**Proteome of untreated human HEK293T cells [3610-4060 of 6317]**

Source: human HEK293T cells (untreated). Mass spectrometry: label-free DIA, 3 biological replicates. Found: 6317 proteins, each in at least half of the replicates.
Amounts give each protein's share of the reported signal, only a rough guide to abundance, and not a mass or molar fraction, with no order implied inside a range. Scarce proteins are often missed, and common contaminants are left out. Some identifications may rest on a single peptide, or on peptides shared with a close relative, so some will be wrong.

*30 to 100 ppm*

- AAK1
- ABCB10
- ABHD4
- ABRACL
- ACBD7
- ADO
- AHCYL1
- AIG1
- AKT1
- AKT3
- ALAS1
- ALDH4A1
- ALKBH4
- AMBRA1
- ANAPC2
- ANKMY2
- ANKRD40
- ANLN
- APAF1
- APLP2
- APOBEC3B
- ARL6IP4
- ARRDC1
- ASH2L
- ASTL
- ATAD2
- ATE1
- ATG9A
- ATN1
- ATP11C
- ATP13A3
- ATP2C1
- ATP9A
- ATR
- BAD
- BAG3
- BARD1
- BCL10
- BCL2L13
- BCOR
- BLOC1S1
- BRK1
- C11orf54
- C1orf122
- C1orf198
- C1orf52
- C9orf78
- CANT1
- CAP2
- CASK
- CBL
- CBLL1
- CCDC50
- CCNY
- CDC40
- CDC42BPB
- CDK7
- CDKN2C
- CDS2
- CEP63
- CEP85
- CFDP1
- CHD1
- CHM
- CHMP1B
- CHMP5
- CIT
- CKAP2
- CLK3
- CNOT10
- CNOT2
- CNOT9
- COA6
- COG2
- COG4
- COIL
- COMMD3
- COMMD8
- COMMD9
- COPS5
- COQ8A
- COX15
- COX17
- CPNE2
- CPPED1
- CREBBP
- CRELD2
- CTDSPL2
- CTU1
- CUL3
- CWC15
- CWC27
- CXXC1
- CZIB
- DAAM2
- DBI
- DCAF7
- DDB2
- DENND10P1/DENND10
- DENND4C
- DHX38
- DNMT3A
- EBPL
- ECD
- ECHDC1
- EEFSEC
- EFCAB14
- EGFR
- EIF4E2
- ELP2
- EMC3
- ERAP2
- ERCC6
- ERCC6L
- ESS2
- ETNK1
- FAM111B
- FAM114A1
- FAM241B
- FBXO30
- FEZ2
- FHL2
- FIBP
- FIS1
- FKBP15
- FN3K
- FN3KRP
- FPGS
- FYN
- GADD45B
- GATD3
- GCHFR
- GEMIN7
- GEMIN8
- GGPS1
- GIPC1
- GIT1
- GLCCI1
- GLE1
- GLRX
- GNAI1
- GNAI3
- GNG10
- GNPNAT1
- GOLGA7
- GOLPH3
- GOPC
- GPAT3
- GPKOW
- GPX4
- GRK6
- GSTZ1
- GTF2F2
- GTPBP10
- HAUS6
- HDGFL2
- HEATR6
- HEBP1
- HECTD3
- HM13
- HMGCR
- HPS5
- HSPE1-MOB4
- IFITM1
- INTS1
- INTS11
- INTS2
- INTS9
- IP6K1
- IPO11
- ISCA2
- ITCH
- JAK1
- KANK2
- KATNAL1
- KLHL22
- L2HGDH
- L3MBTL3
- LAMTOR2
- LCMT1
- LGALS1
- LIMS1
- LRPAP1
- LTN1
- LYSMD1
- MAD1L1
- MAK16
- MAP2K7
- MAPK10
- MAPRE2
- MARCKS
- MARF1
- MAU2
- MAX
- MBLAC2
- MBTPS2
- MCRIP2
- MED1
- MED21
- MED23
- METTL16
- METTL26
- MFAP3
- MFGE8
- MFN1
- MIA3
- MICOS13
- MKLN1
- MLST8
- MOB2
- MOCS2
- MORC3
- MORF4L1
- MRPL40
- MRPL49
- MRPL52
- MRPS30
- MRRF
- MRS2
- MTARC1
- MTIF2
- MTMR14
- MTMR2
- MVB12A
- MYO18A
- MYO19
- MYO1E
- MYO5B
- MYO5C
- MZT1
- NAA16
- NABP2
- NACC1
- NAF1
- NAT14
- NCBP3
- NCK2
- NCOR2
- NCR3LG1
- NDFIP2
- NDUFA7
- NDUFB7
- NELFB
- NKAP
- NME7
- NMT2
- NOL10
- NOL11
- NOSIP
- NOTCH2
- NPTN
- NSD2
- NT5C3B
- NUDT2
- NUSAP1
- OAS3
- OS9
- OSBPL1A
- OTUD7B
- PABPC5
- PALM2AKAP2
- PAPOLG
- PARP16
- PCCB
- PCGF6
- PCYT1A
- PCYT2
- PDSS2
- PEX14
- PEX26
- PFKFB3
- PFKM
- PHF10
- PHF14
- PHF2
- PHF23
- PI4K2B
- PI4KA
- PIGO
- PIR
- PLA2G15
- PLBD2
- PMVK
- PODXL
- POGLUT1
- POLR1H
- POLR2F
- POMP
- POP4
- PPA2
- PPAN
- PPFIBP1
- PPM1E
- PPOX
- PPP1R18
- PPP3CA
- PRADC1
- PRKAR1B
- PRKCA
- PRPF38B
- PRPF39
- PTK2
- PTP4A1
- PTPN2
- PTPRA
- PTS
- PURB
- PUS1
- PXK
- QPRT
- QRSL1
- RAB3GAP1
- RABL3
- RAD51C
- RAD9A
- RALGAPA1
- RALGAPA2
- RAP1GDS1
- RASA4B/RASA4
- RBBP6
- RBM23
- RBM7
- RCCD1
- RCE1
- REEP3
- REL
- RELCH
- RIMOC1
- RIOX2
- RNF114
- ROBO1
- RP2
- RPP30
- RPRD1A
- RPS6KA2
- RPS6KB2
- RRAGC
- RSL24D1
- RSU1
- RTF2
- RXRB
- S100A13
- SCARB1
- SCOC
- SDHAF2
- SEC22A
- SEPTIN6
- SETD7
- SH3BGRL
- SHROOM3
- SKIC8
- SLC30A1
- SLC39A7
- SLC9A6
- SMARCA2
- SMG8
- SMIM20
- SMPD1
- SMPD4
- SMUG1
- SNAPC4
- SNX24
- SP1
- SPAG5
- SPCS3
- SPIN1
- SPINDOC
- SPR
- SPRYD7
- SRBD1
- SRF
- SRPRB
- SS18
- ST18
- STAT5B
- STK17A
- STK4
- STOM
- STON2
- STRIP2
- STX6
- STX8
- SUPT7L
- TADA1
- TADA2B
- TAF5L
- TAF6L
- TAP2
- TBK1
- TBPL1
- TCF25
- TDP1
- TEDC1
- TIMM17A
- TKFC
- TMA7
- TMED2
- TMED7
- TMEM161A
- TMEM209
- TMEM50A
- TMEM9
- TNFAIP8
- TPPP
- TRAPPC11
- TRAPPC2/TRAPPC2B
- TRAPPC5
- TRAPPC6B
- TRIM21
- TRIM33
- TRIP4
- TRIP6
- TRPT1
- TSPYL1
- TUSC2
- TXLNG
- TXNDC15
- UBA5
- UBAP1
- UBE2A
- UBE2E1
- UBE2G1
- UBE2G2
- UBFD1
- UBXN6
- UBXN8
- UMAD1
- UPF3B
- UQCC2
- URB2
- URGCP
- UTP15
- VAMP7
- VCPIP1
- VIRMA
- VPS25
- VRK2
- WASHC3
- WDR33
- WDR4
- WDR55
- XIAP
- YIPF6
- YY1
- ZBTB8OS
- ZC3H13
- ZNF444
- ZNF525/ZNF888/ZNF28/…
- ZNHIT6
- ZWINT
- ZZEF1